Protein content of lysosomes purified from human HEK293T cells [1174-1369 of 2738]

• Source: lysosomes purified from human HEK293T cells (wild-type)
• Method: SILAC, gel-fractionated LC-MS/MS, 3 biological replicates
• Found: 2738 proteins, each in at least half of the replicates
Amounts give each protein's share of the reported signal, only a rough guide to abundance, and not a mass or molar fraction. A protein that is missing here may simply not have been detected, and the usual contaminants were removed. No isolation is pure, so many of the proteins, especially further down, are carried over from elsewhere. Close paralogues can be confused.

| Rank | Gene | Protein | Abundance (ppm) | Seen in |
| --- | --- | --- | --- | --- |
| 1174 | RBM39 | RNA-binding protein 39 | 74 | 3/3 |
| 1175 | PIK3R1 | Phosphatidylinositol 3-kinase regulatory subunit alpha | 74 | 3/3 |
| 1176 | UBQLN2 | Ubiquilin-2 | 74 | 3/3 |
| 1177 | IL17RA | Interleukin-17 receptor A | 74 | 3/3 |
| 1178 | GRSF1 | G-rich sequence factor 1 | 74 | 3/3 |
| 1179 | PALS2 | Protein PALS2 | 74 | 3/3 |
| 1180 | RAB39B | Ras-related protein Rab-39B | 73 | 2/3 |
| 1181 | ALDH9A1 | 4-trimethylaminobutyraldehyde dehydrogenase | 73 | 3/3 |
| 1182 | MACROH2A2 | Core histone macro-H2A.2 | 73 | 3/3 |
| 1183 | MTA2 | Metastasis-associated protein MTA2 | 73 | 3/3 |
| 1184 | UBQLN1 | Ubiquilin-1 | 73 | 3/3 |
| 1185 | SLC31A1 | High affinity copper uptake protein 1 | 73 | 3/3 |
| 1186 | CHMP5 | Charged multivesicular body protein 5 | 73 | 3/3 |
| 1187 | LAP3 | Cytosol aminopeptidase | 72 | 3/3 |
| 1188 | STMN3 | Stathmin-3 | 72 | 3/3 |
| 1189 | STAM | Signal transducing adapter molecule 1 | 72 | 3/3 |
| 1190 | CENPE | Centromere-associated protein E | 72 | 3/3 |
| 1191 | HDAC1 | Histone deacetylase 1 | 72 | 3/3 |
| 1192 | KIT | Mast/stem cell growth factor receptor Kit | 72 | 3/3 |
| 1193 | ATL3 | Atlastin-3 | 72 | 3/3 |
| 1194 | GATAD2A | Transcriptional repressor p66-alpha | 71 | 3/3 |
| 1195 | SOD2 | Superoxide dismutase [Mn], mitochondrial | 71 | 3/3 |
| 1196 | CTPS1 | CTP synthase 1 | 71 | 3/3 |
| 1197 | TBL2 | Transducin beta-like protein 2 | 71 | 3/3 |
| 1198 | GALNT1 | Polypeptide N-acetylgalactosaminyltransferase 1 | 71 | 3/3 |
| 1199 | TIMM23 | Mitochondrial import inner membrane translocase subunit Tim23 | 71 | 3/3 |
| 1200 | ARPC1A | Actin-related protein 2/3 complex subunit 1A | 71 | 3/3 |
| 1201 | SUCLG1 | Succinate--CoA ligase [ADP/GDP-forming] subunit alpha, mitochondrial | 71 | 3/3 |
| 1202 | COMT | Catechol O-methyltransferase | 71 | 3/3 |
| 1203 | MREG | Melanoregulin | 71 | 3/3 |
| 1204 | DAGLB | Diacylglycerol lipase-beta | 71 | 3/3 |
| 1205 | RPL35A | Large ribosomal subunit protein eL33 | 71 | 2/3 |
| 1206 | UBTF | Nucleolar transcription factor 1 | 70 | 3/3 |
| 1207 | TGFBR2 | TGF-beta receptor type-2 | 70 | 2/3 |
| 1208 | DAAM1 | Disheveled-associated activator of morphogenesis 1 | 70 | 3/3 |
| 1209 | ZDHHC13 | Palmitoyltransferase ZDHHC13 | 70 | 3/3 |
| 1210 | FGFR2 | Fibroblast growth factor receptor 2 | 70 | 3/3 |
| 1211 | BROX | BRO1 domain-containing protein BROX | 70 | 3/3 |
| 1212 | PLCXD1 | PI-PLC X domain-containing protein 1 | 69 | 3/3 |
| 1213 | SSR3 | Translocon-associated protein subunit gamma | 69 | 3/3 |
| 1214 | ARL6IP5 | PRA1 family protein 3 | 69 | 3/3 |
| 1215 | TM9SF2 | Transmembrane 9 superfamily member 2 | 68 | 3/3 |
| 1216 | ABCD3 | ATP-binding cassette sub-family D member 3 | 68 | 3/3 |
| 1217 | MOGS | Mannosyl-oligosaccharide glucosidase | 68 | 3/3 |
| 1218 | VTI1A | Vesicle transport through interaction with t-SNAREs homolog 1A | 68 | 3/3 |
| 1219 | ECI1 | Enoyl-CoA delta isomerase 1, mitochondrial | 68 | 3/3 |
| 1220 | DNAJB6 | DnaJ homolog subfamily B member 6 | 68 | 3/3 |
| 1221 | ITCH | E3 ubiquitin-protein ligase Itchy homolog | 68 | 3/3 |
| 1222 | HARS1 | Histidine--tRNA ligase, cytoplasmic | 68 | 3/3 |
| 1223 | LARS2 | Leucine--tRNA ligase, mitochondrial | 68 | 3/3 |
| 1224 | DYNC1LI2 | Cytoplasmic dynein 1 light intermediate chain 2 | 68 | 2/3 |
| 1225 | NAP1L4 | Nucleosome assembly protein 1-like 4 | 68 | 3/3 |
| 1226 | EPS15L1 | Epidermal growth factor receptor substrate 15-like 1 | 67 | 3/3 |
| 1227 | PPP2R5E | Serine/threonine-protein phosphatase 2A 56 kDa regulatory subunit epsilon isoform | 67 | 3/3 |
| 1228 | LAPTM4B | Lysosomal-associated transmembrane protein 4B | 67 | 3/3 |
| 1229 | DYNC1I2 | Cytoplasmic dynein 1 intermediate chain 2 | 67 | 3/3 |
| 1230 | MITD1 | MIT domain-containing protein 1 | 67 | 3/3 |
| 1231 | FAR1 | Fatty acyl-CoA reductase 1 | 67 | 3/3 |
| 1232 | HNRNPF | Heterogeneous nuclear ribonucleoprotein F | 67 | 3/3 |
| 1233 | ARHGDIA | Rho GDP-dissociation inhibitor 1 | 67 | 3/3 |
| 1234 | ABCF1 | ATP-binding cassette sub-family F member 1 | 67 | 3/3 |
| 1235 | ZFYVE26 | Zinc finger FYVE domain-containing protein 26 | 67 | 3/3 |
| 1236 | PITPNB | Phosphatidylinositol transfer protein beta isoform | 66 | 3/3 |
| 1237 | CHMP1A | Charged multivesicular body protein 1a | 66 | 3/3 |
| 1238 | ATP13A1 | Endoplasmic reticulum transmembrane helix translocase | 66 | 3/3 |
| 1239 | SMPDL3B | Acid sphingomyelinase-like phosphodiesterase 3b | 65 | 3/3 |
| 1240 | HMGA2 | High mobility group protein HMGI-C | 65 | 3/3 |
| 1241 | POLR1C | DNA-directed RNA polymerases I and III subunit RPAC1 | 65 | 3/3 |
| 1242 | MID1 | E3 ubiquitin-protein ligase Midline-1 | 65 | 3/3 |
| 1243 | GSTK1 | Glutathione S-transferase kappa 1 | 65 | 3/3 |
| 1244 | PTCD3 | Small ribosomal subunit protein mS39 | 64 | 3/3 |
| 1245 | MRPL11 | Large ribosomal subunit protein uL11m | 64 | 3/3 |
| 1246 | CFAP100 | Cilia- and flagella-associated protein 100 | 64 | 3/3 |
| 1247 | MATR3 | Matrin-3 | 64 | 3/3 |
| 1248 | PSMA6 | Proteasome subunit alpha type-6 | 64 | 3/3 |
| 1249 | UNC5B | Netrin receptor UNC5B | 64 | 3/3 |
| 1250 | SH3GL1 | Endophilin-A2 | 64 | 3/3 |
| 1251 | FARSA | Phenylalanine--tRNA ligase alpha subunit | 64 | 3/3 |
| 1252 | NNT | NAD(P) transhydrogenase, mitochondrial | 64 | 3/3 |
| 1253 | LRIG1 | Leucine-rich repeats and immunoglobulin-like domains protein 1 | 64 | 3/3 |
| 1254 | TNFRSF10B | Tumor necrosis factor receptor superfamily member 10B | 63 | 3/3 |
| 1255 | NIPSNAP2 | Protein NipSnap homolog 2 | 63 | 3/3 |
| 1256 | PSMC5 | 26S proteasome regulatory subunit 8 | 63 | 3/3 |
| 1257 | UPK3BL1 | Uroplakin-3b-like protein 1 | 63 | 3/3 |
| 1258 | PICALM | Phosphatidylinositol-binding clathrin assembly protein | 63 | 3/3 |
| 1259 | YKT6 | Synaptobrevin homolog YKT6 | 62 | 3/3 |
| 1260 | TUBB3 | Tubulin beta-3 chain | 62 | 2/3 |
| 1261 | NHERF1 | Na(+)/H(+) exchange regulatory cofactor NHE-RF1 | 62 | 3/3 |
| 1262 | RPS13 | Small ribosomal subunit protein uS15 | 62 | 3/3 |
| 1263 | NCAPG | Condensin complex subunit 3 | 62 | 3/3 |
| 1264 | SUMF2 | Inactive C-alpha-formylglycine-generating enzyme 2 | 62 | 3/3 |
| 1265 | ME2 | NAD-dependent malic enzyme, mitochondrial | 62 | 3/3 |
| 1266 | SLC36A1 | Proton-coupled amino acid transporter 1 | 61 | 3/3 |
| 1267 | RPS5 | Small ribosomal subunit protein uS7 | 61 | 2/3 |
| 1268 | TNPO1 | Transportin-1 | 61 | 3/3 |
| 1269 | ALDH1L2 | Mitochondrial 10-formyltetrahydrofolate dehydrogenase | 61 | 3/3 |
| 1270 | LRIG3 | Leucine-rich repeats and immunoglobulin-like domains protein 3 | 61 | 3/3 |
| 1271 | OPA1 | Dynamin-like 120 kDa protein, mitochondrial | 61 | 3/3 |
| 1272 | STX18 | Syntaxin-18 | 61 | 3/3 |
| 1273 | DAP3 | Small ribosomal subunit protein mS29 | 61 | 3/3 |
| 1274 | PPA1 | Inorganic pyrophosphatase | 61 | 3/3 |
| 1275 | SMPD1 | Sphingomyelin phosphodiesterase | 61 | 3/3 |
| 1276 | VAC14 | Protein VAC14 homolog | 61 | 3/3 |
| 1277 | TTYH2 | Protein tweety homolog 2 | 61 | 3/3 |
| 1278 | EIF3F | Eukaryotic translation initiation factor 3 subunit F | 61 | 3/3 |
| 1279 | PRKAR1B | cAMP-dependent protein kinase type I-beta regulatory subunit | 60 | 3/3 |
| 1280 | GRHPR | Glyoxylate reductase/hydroxypyruvate reductase | 60 | 3/3 |
| 1281 | SLC30A6 | Zinc transporter 6 | 60 | 2/3 |
| 1282 | IGF1R | Insulin-like growth factor 1 receptor | 60 | 3/3 |
| 1283 | CFL2 | Cofilin-2 | 60 | 3/3 |
| 1284 | MRPS31 | Small ribosomal subunit protein mS31 | 60 | 3/3 |
| 1285 | BRI3BP | BRI3-binding protein | 60 | 3/3 |
| 1286 | TM9SF4 | Transmembrane 9 superfamily member 4 | 60 | 3/3 |
| 1287 | EIF3B | Eukaryotic translation initiation factor 3 subunit B | 60 | 3/3 |
| 1288 | BLVRA | Biliverdin reductase A | 60 | 3/3 |
| 1289 | NVL | Nuclear valosin-containing protein-like | 59 | 3/3 |
| 1290 | ADGRA3 | Adhesion G protein-coupled receptor A3 | 59 | 3/3 |
| 1291 | AP5Z1 | AP-5 complex subunit zeta-1 | 59 | 3/3 |
| 1292 | CHEK1 | Serine/threonine-protein kinase Chk1 | 59 | 3/3 |
| 1293 | BAZ1B | Tyrosine-protein kinase BAZ1B | 59 | 3/3 |
| 1294 | DENND10 | DENN domain-containing protein 10 | 58 | 3/3 |
| 1295 | FKBP15 | FK506-binding protein 15 | 58 | 3/3 |
| 1296 | YWHAG | 14-3-3 protein gamma | 58 | 3/3 |
| 1297 | ARL15 | ADP-ribosylation factor-like protein 15 | 58 | 3/3 |
| 1298 | KDM1A | Lysine-specific histone demethylase 1A | 58 | 2/3 |
| 1299 | SMARCE1 | SWI/SNF-related matrix-associated actin-dependent regulator of chromatin subfamily E member 1 | 58 | 3/3 |
| 1300 | PPIF | Peptidyl-prolyl cis-trans isomerase F, mitochondrial | 58 | 3/3 |
| 1301 | VPS37B | Vacuolar protein sorting-associated protein 37B | 57 | 3/3 |
| 1302 | CSRP2 | Cysteine and glycine-rich protein 2 | 57 | 3/3 |
| 1303 | SPCS2 | Signal peptidase complex subunit 2 | 57 | 3/3 |
| 1304 | CAND1 | Cullin-associated NEDD8-dissociated protein 1 | 57 | 3/3 |
| 1305 | GUF1 | Translation factor GUF1, mitochondrial | 57 | 3/3 |
| 1306 | EIF2S3 | Eukaryotic translation initiation factor 2 subunit 3 | 57 | 3/3 |
| 1307 | OSBPL11 | Oxysterol-binding protein-related protein 11 | 57 | 3/3 |
| 1308 | MKI67 | Proliferation marker protein Ki-67 | 56 | 3/3 |
| 1309 | NUCB2 | Nucleobindin-2 | 56 | 3/3 |
| 1310 | HMGCS1 | Hydroxymethylglutaryl-CoA synthase, cytoplasmic | 56 | 3/3 |
| 1311 | PMPCA | Mitochondrial-processing peptidase subunit alpha | 56 | 3/3 |
| 1312 | RPTOR | Regulatory-associated protein of mTOR | 56 | 3/3 |
| 1313 | IARS1 | Isoleucine--tRNA ligase, cytoplasmic | 56 | 3/3 |
| 1314 | CYRIB | CYFIP-related Rac1 interactor B | 56 | 3/3 |
| 1315 | BTN2A1 | Butyrophilin subfamily 2 member A1 | 56 | 3/3 |
| 1316 | CDK5RAP3 | CDK5 regulatory subunit-associated protein 3 | 56 | 3/3 |
| 1317 | DNAJC10 | DnaJ homolog subfamily C member 10 | 56 | 3/3 |
| 1318 | RRP1 | Ribosomal RNA processing protein 1 homolog A | 56 | 2/3 |
| 1319 | PREB | Guanine nucleotide-exchange factor SEC12 | 56 | 3/3 |
| 1320 | SLC27A4 | Long-chain fatty acid transport protein 4 | 56 | 3/3 |
| 1321 | AK3 | GTP:AMP phosphotransferase AK3, mitochondrial | 55 | 3/3 |
| 1322 | LRRC8A | Volume-regulated anion channel subunit LRRC8A | 55 | 3/3 |
| 1323 | HLA-A | HLA class I histocompatibility antigen, A alpha chain | 55 | 3/3 |
| 1324 | RALB | Ras-related protein Ral-B | 55 | 3/3 |
| 1325 | EMC3 | ER membrane protein complex subunit 3 | 55 | 3/3 |
| 1326 | RNF130 | E3 ubiquitin-protein ligase RNF130 | 55 | 3/3 |
| 1327 | CBR1 | Carbonyl reductase [NADPH] 1 | 55 | 3/3 |
| 1328 | ATL2 | Atlastin-2 | 55 | 3/3 |
| 1329 | IGF2BP1 | Insulin-like growth factor 2 mRNA-binding protein 1 | 55 | 3/3 |
| 1330 | PSMC1 | 26S proteasome regulatory subunit 4 | 55 | 3/3 |
| 1331 | TMX3 | Protein disulfide-isomerase TMX3 | 55 | 3/3 |
| 1332 | ZC3HAV1 | Zinc finger CCCH-type antiviral protein 1 | 54 | 3/3 |
| 1333 | PSMC2 | 26S proteasome regulatory subunit 7 | 54 | 3/3 |
| 1334 | TPT1 | Translationally-controlled tumor protein | 54 | 3/3 |
| 1335 | THOC2 | THO complex subunit 2 | 54 | 3/3 |
| 1336 | DENND11 | DENN domain-containing protein 11 | 54 | 3/3 |
| 1337 | PSMD2 | 26S proteasome non-ATPase regulatory subunit 2 | 54 | 3/3 |
| 1338 | ESD | S-formylglutathione hydrolase | 54 | 3/3 |
| 1339 | MCM5 | DNA replication licensing factor MCM5 | 54 | 2/3 |
| 1340 | MRPL39 | Large ribosomal subunit protein mL39 | 54 | 3/3 |
| 1341 | DDRGK1 | DDRGK domain-containing protein 1 | 53 | 3/3 |
| 1342 | TXNDC12 | Thioredoxin domain-containing protein 12 | 53 | 3/3 |
| 1343 | NKD2 | Protein naked cuticle homolog 2 | 53 | 3/3 |
| 1344 | GCAT | 2-amino-3-ketobutyrate coenzyme A ligase, mitochondrial | 53 | 2/3 |
| 1345 | HIBADH | 3-hydroxyisobutyrate dehydrogenase, mitochondrial | 53 | 3/3 |
| 1346 | RPL32 | Large ribosomal subunit protein eL32 | 53 | 3/3 |
| 1347 | HMOX1 | Heme oxygenase 1 | 53 | 3/3 |
| 1348 | CSNK1G3 | Casein kinase I isoform gamma-3 | 53 | 3/3 |
| 1349 | TUBG1 | Tubulin gamma-1 chain | 53 | 3/3 |
| 1350 | CHORDC1 | Cysteine and histidine-rich domain-containing protein 1 | 53 | 3/3 |
| 1351 | SLC35B2 | Adenosine 3'-phospho 5'-phosphosulfate transporter 1 | 53 | 3/3 |
| 1352 | SUGT1 | Protein SGT1 homolog | 52 | 3/3 |
| 1353 | GSK3B | Glycogen synthase kinase-3 beta | 52 | 3/3 |
| 1354 | TMEM179B | Transmembrane protein 179B | 52 | 3/3 |
| 1355 | ILF3 | Interleukin enhancer-binding factor 3 | 52 | 3/3 |
| 1356 | HDAC2 | Histone deacetylase 2 | 52 | 3/3 |
| 1357 | SKP1 | S-phase kinase-associated protein 1 | 52 | 3/3 |
| 1358 | PSMD11 | 26S proteasome non-ATPase regulatory subunit 11 | 52 | 3/3 |
| 1359 | PRXL2A | Peroxiredoxin-like 2A | 52 | 3/3 |
| 1360 | QPCTL | Glutaminyl-peptide cyclotransferase-like protein | 52 | 3/3 |
| 1361 | UFL1 | E3 UFM1-protein ligase 1 | 52 | 3/3 |
| 1362 | MYADM | Myeloid-associated differentiation marker | 52 | 3/3 |
| 1363 | PEBP1 | Phosphatidylethanolamine-binding protein 1 | 51 | 3/3 |
| 1364 | DNAJB1 | DnaJ homolog subfamily B member 1 | 51 | 3/3 |
| 1365 | NRP2 | Neuropilin-2 | 51 | 3/3 |
| 1366 | NDUFA5 | NADH dehydrogenase [ubiquinone] 1 alpha subcomplex subunit 5 | 51 | 3/3 |
| 1367 | LRFN1 | Leucine-rich repeat and fibronectin type III domain-containing protein 1 | 51 | 3/3 |
| 1368 | SDHB | Succinate dehydrogenase [ubiquinone] iron-sulfur subunit, mitochondrial | 51 | 3/3 |
| 1369 | LEMD2 | LEM domain-containing protein 2 | 51 | 3/3 |